purB, Adenylosuccinate lyase, Clostridioides difficile

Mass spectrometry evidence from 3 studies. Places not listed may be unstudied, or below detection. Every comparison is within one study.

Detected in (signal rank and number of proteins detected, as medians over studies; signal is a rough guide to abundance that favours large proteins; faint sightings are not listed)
cultured cells (Clostridioides difficile with Agathobacter rectalis): #240 of 1700 (1 study)
cultured cells: #340 of 1600 (3 studies, 170 to 930)

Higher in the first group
co-culture with Agathobacter rectalis vs mono-culture — Clostridioides difficile 630 grown anaerobically in mGAM medium — 6× (n=4)